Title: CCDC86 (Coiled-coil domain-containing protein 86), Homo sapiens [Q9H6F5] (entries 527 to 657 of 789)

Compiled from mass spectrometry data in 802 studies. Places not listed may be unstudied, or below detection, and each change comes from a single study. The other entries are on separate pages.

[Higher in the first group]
* human MDA-MB-231 breast cancer cells; WEHI-092 (24 h) vs DMSO: 1.6-fold (n=5)
* human MDA-MB-435 cells; CPYPP (10 µM, 24 h) vs untreated: 1.7-fold (n=2)
* Mel-167 circulating melanoma tumor cell line with doxycycline-inducible CTTN shRNA; doxycycline-induced CTTN knockdown vs uninduced: 1.5-fold (n=3)
* hSYN1::dTomato-positive cells FACS-sorted from telencephalic organoids grown from human H9 dual reporter stem cells; day 120 vs day 40 in hSYN1::dTomato+ neurons: 1.4-fold (n=3)
* human induced pluripotent stem cell-derived retinal pigment epithelium monolayers; 12 h after enzymatic dissociation vs undissociated monolayer: 2.3-fold (n=3)
* human induced pluripotent stem cell-derived retinal pigment epithelium monolayers; 48 h after enzymatic dissociation vs undissociated monolayer: 1.6-fold (n=3)
* human SKBR3 cells; 10-fold excess cysteine vs complete medium (24 h): 1.8-fold (n=3)
* human SUM159 breast cancer cells; MZ1-resistant vs parental: 1.5-fold (n=4)
* chromatin fraction of human U2OS cells; H2O2 (20 min) vs untreated: 1.9-fold (n=4)
* chromatin fraction of human U2OS cells; H2O2 (60 min) vs untreated: 2.5-fold (n=4)

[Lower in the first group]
* human 22Rv1 prostate cancer cells vs human RWPE-1 benign prostate epithelial cells; 22Rv1 prostate cancer cells vs benign RWPE-1 cells, both in MEM: 3.1-fold (n=3)
* human A375 melanoma cells; riboflavin-deficient vs 1 µM riboflavin medium, 144 h: 1.5-fold (n=5)
* human A431 epidermoid carcinoma cells; gefitinib (48 h) vs untreated, both with control siRNA: 1.4-fold (n=3)
* human A549 lung carcinoma cells; PRDX6 knockdown vs control siRNA: 2.8-fold (n=3)
* human A549 lung carcinoma cells; 4 Gy ionizing radiation vs unirradiated, both control siRNA: 1.5-fold (n=3)
* human CD4+ T cells infected in vitro with wild-type HIV-1; tazemetostat vs DMSO, wild-type HIV-1 infection: 1.6-fold (n=6)
* human cerebral organoids derived from stem cells; day 43 vs day 0 of differentiation: 1.6-fold (n=4)
* human cerebral organoids derived from stem cells; day 70 vs day 0 of differentiation: 2.1-fold (n=4)
* human cerebral organoids derived from stem cells; day 120 vs day 0 of differentiation: 2.3-fold (n=4)
* human CHLA-10 Ewing sarcoma cells with doxycycline-inducible EWSR1-FLI1 shRNA; doxycycline-induced EWSR1-FLI1 knockdown vs untreated: 1.7-fold (n=3)
* differentiated epithelial cells of human colon organoids grown in vitro vs stem cells of human colon organoids grown in vitro; differentiated cells vs stem cells: 1.9-fold (n=3)
* cultured human cells; FBL knockdown vs scrambled control, 96 h: 1.4-fold (n=3)
* human neural stem cells differentiated in culture for 14 days vs human neural stem cells in culture; 14 days of differentiation (PBS) vs undifferentiated: 6.3-fold (n=3)
* embryoid bodies differentiated from human H9 embryonic stem cells vs human H9 embryonic stem cells; embryoid body differentiation vs undifferentiated stem cells: 1.3-fold (n=3)
* embryoid bodies differentiated from human HS980 embryonic stem cells vs human HS980 embryonic stem cells; embryoid body differentiation vs undifferentiated stem cells: 1.9-fold (n=3)
* esophageal biopsies from humans; Barrett's esophagus vs normal esophagus: 3.4-fold (n=5)
* human EW-7 Ewing sarcoma cells with doxycycline-inducible EWSR1-FLI1 shRNA; doxycycline-induced EWSR1-FLI1 knockdown vs untreated: 2.2-fold (n=3)
* human HCC827 lung adenocarcinoma cells; gefitinib-resistant HCC827/GR vs parental HCC827: 1.9-fold (n=3)
* urea-soluble insoluble fraction of human HEK293 cells transfected with huntingtin exon 1 constructs; Httex1 72Q vs Httex1 16Q: 1.9-fold (n=3)
* human HEK293 cells; AOX expression in COX6B1 knockout vs COX6B1 knockout: 1.6-fold (n=3)
* human HEK293 cells; ATP5F1B knockout vs wild type: 2-fold (n=3)
* human HEK293 cells; SDHA knockout vs control: 1.7-fold (n=3)
* human HEK293T cells; chronic heat stress 39 °C for 4 days vs 37 °C, wild type: 1.7-fold (n=3)
* human HEK293T cells; chronic heat stress 39 °C for 4 days vs 37 °C, Hsp90α knockout: 2.2-fold (n=3)
* human HEK293T cells; chronic heat stress 39 °C for 4 days vs 37 °C, Hsp90β knockout: 2.6-fold (n=3)
* CD34-positive hematopoietic stem cells from mobilized peripheral blood of healthy donors, expanded in vitro; 14 days on 2D polystyrene vs day 0: 1.9-fold (n=4)
* CD34-positive hematopoietic stem cells from mobilized peripheral blood of healthy donors, expanded in vitro; 14 days on 3D PDMS scaffolds vs day 0: 2.4-fold (n=4)
* human hematopoietic stem cells cultured ex vivo; day 11 vs day 7 of culture: 2.7-fold (n=4)
* human HL-60 cells; ATRA (10 µM, 72 h) vs no ATRA, wild type: 1.9-fold (n=2)
* human HT-1080 fibrosarcoma cells; miR-940 overexpression vs control pre-miR transfection: 1.6-fold (n=4)
* human Huh7.5 hepatoma cells transduced with lentivirus; dengue virus 2 infection vs mock, in empty-vector control cells: 2.2-fold (n=5)
* human imBMEP-A immortalized bone marrow erythroid progenitor cells; day 7 vs day 0 of differentiation: 3.7-fold (n=8)
* proliferative early-passage human IMR90 lung fibroblasts; Inflachromene (5 days) vs untreated: 1.6-fold (n=3)
* induced hepatocytes differentiated from human iPSCs in culture vs human induced pluripotent stem cells; induced hepatocytes vs iPSCs, both control: 2.5-fold (n=5)
* human hiPSC-derived Ngn2-induced neurons vs human hiPSCs; Ngn2-induced neurons (18 days) vs hiPSCs: 5.8-fold (n=2)
* H9 human embryonic stem cells differentiating into induced neurons by NGN2 induction; day 2 vs day 0 of neuronal differentiation: 1.7-fold (n=2)
* H9 human embryonic stem cells differentiating into induced neurons by NGN2 induction; day 4 vs day 0 of neuronal differentiation: 2.3-fold (n=2)
* H9 human embryonic stem cells differentiating into induced neurons by NGN2 induction; day 6 vs day 0 of neuronal differentiation: 3.4-fold (n=2)
* H9 human embryonic stem cells differentiating into induced neurons by NGN2 induction; day 8 vs day 0 of neuronal differentiation: 2.8-fold (n=2); this study has 2 more such comparisons
* human iPSC-derived cells carrying doxycycline-inducible NGN2, cultured feeder-free; day 7 of neuronal induction vs undifferentiated iPSCs: 5.1-fold (n=3)
* human iPSC-derived cells carrying doxycycline-inducible NGN2, cultured feeder-free; day 14 of neuronal induction vs undifferentiated iPSCs: 6.3-fold (n=3)
* human iPSC-derived endothelial cells vs human induced pluripotent stem cells; iPSC-derived endothelial cells (day 21) vs undifferentiated iPSCs: 3.3-fold (n=3)
* human induced pluripotent stem cells differentiated into keratinocytes in culture; day 17 of differentiation vs day 0: 3.9-fold (n=5)
* human KOLF2.1J iPSCs differentiated into neurons in culture; day 3 of neuronal differentiation vs undifferentiated iPSCs: 2.2-fold (n=5)
* human KOLF2.1J iPSCs differentiated into neurons in culture; day 7 of neuronal differentiation vs undifferentiated iPSCs: 6.1-fold (n=5)
* human KOLF2.1J iPSCs differentiated into neurons in culture; day 10 of neuronal differentiation vs undifferentiated iPSCs: 18-fold (n=5)
* human KOLF2.1J iPSCs differentiated into neurons in culture; day 14 of neuronal differentiation vs undifferentiated iPSCs: quantified only in day 0 (n=5)
* human NGN3-inducible iPSC-derived neurons (NGN3m line) differentiated in culture; day 3 vs day 0 of doxycycline-induced NGN3 differentiation: 1.8-fold (n=3)
* human NGN3-inducible iPSC-derived neurons (NGN3m line) differentiated in culture; day 5 vs day 0 of doxycycline-induced NGN3 differentiation: 1.7-fold (n=3)
* human Ff-I01 iPSCs differentiated into hepatocyte-like cells in 2D culture; day 9 of differentiation vs day 0 iPSCs: 2.2-fold (n=3)
* human Ff-I01 iPSCs differentiated into hepatocyte-like cells in 2D culture; day 11 of differentiation vs day 0 iPSCs: 3.1-fold (n=3)
* human Ff-I01 iPSCs differentiated into hepatocyte-like cells in 2D culture; day 13 of differentiation vs day 0 iPSCs: 2.7-fold (n=3)
* human Ff-I01 iPSCs differentiated into hepatocyte-like cells in 2D culture; day 17 of differentiation vs day 0 iPSCs: 3.1-fold (n=2)
* human Ff-I01 iPSCs differentiated into hepatocyte-like cells in 2D culture; day 21 of differentiation vs day 0 iPSCs: 2.5-fold (n=3)
* human K029A melanoma cells; pitavastatin (24 h) vs DMSO, in BRAF-inhibitor resistant cells: 1.4-fold (n=3)
* lysosomes isolated by Lyso-IP from human K562 CRISPRi cells (total lysosomal extract); ATP6V1E1 knockdown vs non-targeting control: 2-fold (n=3)
* human K562 cells stably transduced with a lentiviral vector; LIN28A overexpression vs empty vector: 1.3-fold (n=3)
* human LNCaP prostate cancer cells grown as 3D organoids in matrix; apalutamide-resistant vs parental: 2.1-fold (n=4)
* human LNCaP prostate cancer cells vs human RWPE-1 benign prostate epithelial cells; LNCaP prostate cancer cells vs benign RWPE-1 cells, both in MEM: 1.7-fold (n=3)
* human MCF10A cells; TGF-β1 (10 days) vs untreated: 1.6-fold (n=2)
* human MCF7 breast cancer cells; STARD7 shRNA knockdown vs control shRNA: 1.6-fold (n=3)
* human MCF7 breast cancer cells; long-term estrogen deprivation vs parental regular medium: 1.7-fold (n=3)
* human MDA-MB-231 breast cancer cells; CD44 siRNA knockdown vs control: 1.4-fold (n=3)
* human MDA-MB-231 breast cancer cells; palbociclib (7 days) vs DMSO, in serum-containing medium: 2.6-fold (n=2)
* human MDA-MB-231 breast cancer cells; palbociclib (7 days) vs DMSO, serum-free medium for the last 24 h: 1.9-fold (n=3)
* human MDA-MB-231 triple-negative breast cancer cells; radioresistant vs parental (radiosensitive): 1.7-fold (n=3)
* human NB1 neuroblastoma cells; ALKAL2 with lorlatinib vs ALKAL2 alone, 24 h: 1.3-fold (n=2)
* human pancreatic ductal adenocarcinoma cells; JWJ-01-306 (5 days) vs DMSO: 1.5-fold (n=3)
* human PaTu-8902 pancreatic cancer cells; 500 nM brequinar (7 days) vs DMSO: 1.7-fold (n=3)
* human PaTu-8902 pancreatic cancer cells; 5 uM brequinar (7 days) vs DMSO: 2.4-fold (n=3)
* human PC3 prostate cancer cells vs human RWPE-1 benign prostate epithelial cells; PC3 prostate cancer cells vs benign RWPE-1 cells, both in MEM: 2.4-fold (n=3)
* human ReNcell neural stem cells differentiated into neurons; day 3 vs day 0 of neuronal induction, 2D culture: 2.2-fold (n=2)
* human ReNcell neural stem cells differentiated into neurons; day 8 vs day 0 of neuronal induction, 2D culture: 2.6-fold (n=2)
* human ReNcell neural stem cells differentiated into neurons; day 18 vs day 0 of neuronal induction, 2D culture: 2.1-fold (n=2)
* human ReNcell neural stem cells differentiated into neurons; day 3 vs day 0 of neuronal induction, 3D culture: 2.1-fold (n=2); this study has 2 more such comparisons
* human SEM B-cell acute lymphoblastic leukemia cells carrying an auxin-inducible degron on CTCF; CTCF degradation by IAA (48 h) vs untreated: 1.5-fold (n=3)
* human SH-SY5Y neuroblastoma cells; differentiated vs undifferentiated, wild type: 1.5-fold (n=3)
* human SH-SY5Y neuroblastoma cells; retinoic acid in 10% FBS for 6 days vs undifferentiated: 2.1-fold (n=3)
* human SH-SY5Y neuroblastoma cells; retinoic acid then retinoic acid plus TPA in 10% FBS for 6 days vs undifferentiated: 1.5-fold (n=3)
* human SH-SY5Y neuroblastoma cells; retinoic acid in 3% FBS for 6 days vs undifferentiated: 2.2-fold (n=3)
* human SH-SY5Y neuroblastoma cells; retinoic acid then retinoic acid plus TPA in 3% FBS for 6 days vs undifferentiated: 2-fold (n=3)
* human pluripotent stem cells differentiating into cerebral organoids; 8 days vs 0 min of differentiation: 1.4-fold (n=4)
* human SW1222 colorectal cancer cells; hypoxia vs normoxia, both at pH 7.4: 1.8-fold (n=3)
* human SW1222 colorectal cancer cells; hypoxia vs normoxia, both at pH 6.4: 2.5-fold (n=3)
* human SW620 colorectal cancer cells; oxaliplatin vs untreated, both with OGT knockdown: 3-fold (n=3)
* intact dorsal forebrain-enriched telencephalic organoids grown from human H9 embryonic stem cells; day 60 vs day 40: 1.4-fold (n=3)
* human U937 promonocytic cells; prostratin vs untreated: 1.4-fold (n=3)
* human WI-38 fibroblast cells; aging vs control: 2.2-fold
* human WPMY-1 prostate stromal cells; miR-141 overexpression vs scrambled control: 1.9-fold (n=3)

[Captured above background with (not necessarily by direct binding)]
* anti-V5 pull-downs from human A549 cells expressing doxycycline-induced V5-tagged proteins; V5-ATXN1 pull-down vs V5-EGFP pull-down, both after IFNα: quantified only in ATXN1 IFN (n=2)
* co-immunoprecipitations from human A549-ACE2 cells; anti-SND1 pull-down vs IgG, uninfected cells: 2.9-fold (n=2)
* streptavidin pull-downs of biotinylated proteins from fixed human cultured cells; XIST RNA FISH+ labeling vs control: quantified only in XIST FISH+ (n=3)
* streptavidin pull-downs from human cultured cells expressing BirA*-Flag fusions; PHB2-BirA*-Flag pull-down vs BirA*-Flag alone: 3.6-fold (n=3)
* streptavidin bead pull-downs from lysates of differentiated human KM571 muscle cells; 2'MOE phosphorothioate SSO pull-down vs beads alone: quantified only in 2'MOE SSO (n=3)
* nuclear extract pull-downs from human diffuse midline glioma cells; CBX2 pull-down vs parental control: 3.7-fold (n=3)
* anti-GFP pull-downs from human Flp-In cells expressing GFP, induced with doxycycline; HMGN5-GFP pull-down vs GFP alone: 2.1-fold (n=3)
* anti-FLAG pull-downs from human HAP1 cells; HDAC1-FLAG pull-down vs control pull-down: 2-fold (n=3)
* anti-DDX5 immunoprecipitates from human HCT116 cells; DDX5 IP vs IgG IP, mock-infected: quantified only in Mock DDX5 (n=2)
* anti-DDX5 immunoprecipitates from human HCT116 cells; DDX5 IP vs IgG IP, SINV-infected: quantified only in SINV DDX5 (n=3)
* anti-GFP pull-downs from human HCT116 cells; TSR1-GFP pull-down vs untagged control: 4.2-fold (n=3)
* GFP-trap pull-downs from human HCT116 cells; GTPBP4-GFP pull-down vs untagged control: 2.2-fold (n=3)
* nascent DNA iPOND pull-downs from human HCT116 cells; EdU-biotin nascent DNA pull-down vs no biotin-azide control: quantified only in untreated (n=3)
* GFP-Trap pull-downs from nuclear-enriched extracts of human HEK293 Flp-In T-REx cells; eGFP-FAN1 pull-down vs parental cells without GFP-FAN1: 3.6-fold (n=4)
* pull-downs with recombinant AMP-Rlig1 from lysates of human HEK293 Rlig1-knockout cells vs pull-downs with beads alone from lysates of human HEK293 Rlig1-knockout cells; AMP-Rlig1 pull-down vs bead control, menadione-treated cells: 4.4-fold (n=3)
* acyl-biotin exchange streptavidin pull-downs from human HEK293 cells; hydroxylamine-treated (S-palmitoylated protein enrichment) vs no hydroxylamine control: quantified only in hydroxylamine (n=4)
* human HEK293T cells, nucleus proximity-labeling samples; BmTyr with Cu labeling vs untransfected: quantified only in BmTyr Cu (n=3)
* human 293T cells; organic solvent extraction followed by Ti4+-IMAC capture vs total cell lysate: 30-fold (n=3)
* human 293T cells; organic solvent extraction of cross-linked nucleic acid-protein complexes vs total cell lysate: 13-fold (n=3)
* anti-FLAG pull-downs from human HEK293T cells; 3xFLAG-RRP1B pull-down vs empty FLAG vector, with non-targeting siRNA: quantified only in RRP1B siCTRL (n=3)
* anti-FLAG pull-downs from human HEK293T cells transfected with N-terminal Strep-Flag-tagged constructs; CEP70 CC1-2 fragment pull-down vs RAF1 control pull-down: quantified only in CEP70 CC1-2 (n=6)
* anti-FLAG pull-downs from human HEK293T cells; Flag-YTHDC1 pull-down vs empty vector pull-down: 3.9-fold (n=3)
* anti-rabbit IgG and antibody pull-downs from human PC-3M prostate cancer cells; anti-KMT9α pull-down vs rabbit IgG: 350-fold (n=3)
* anti-FLAG pull-downs from human SW620 colon cancer cells; Flag-Tet2CD pull-down vs empty vector pull-down: 2.6-fold (n=3, technical repeats)
* anti-ARID1A co-immunoprecipitations from human UROtsa urothelial cells; ARID1A antibody pull-down vs IgG control: quantified only in ARID1A IP (n=3)

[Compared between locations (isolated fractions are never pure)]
* Homo sapiens culture medium; CAF secretome vs colorectal cancer cell secretome: 1.4-fold lower (n=9)
* Homo sapiens CD4+ T cells; nucleus vs cytosol, resting cells: 9.8-fold higher (n=3)
* Homo sapiens cultured cells; nucleus vs cytoplasm in mock-infected cells: 58-fold higher (n=4)
* laser-microdissected epithelial cells from human fallopian tube lesions and high-grade serous carcinoma; FOXJ1-positive vs FOXJ1-negative epithelium: 1.5-fold lower (n=25)
* Homo sapiens; fibroblasts vs iPSCs: 1.6-fold lower (n=3)
* Homo sapiens; foreskin fibroblasts vs H9 embryonic stem cells: 1.4-fold lower (n=3)
* Homo sapiens; foreskin fibroblasts vs HS980 embryonic stem cells: 1.6-fold lower (n=3)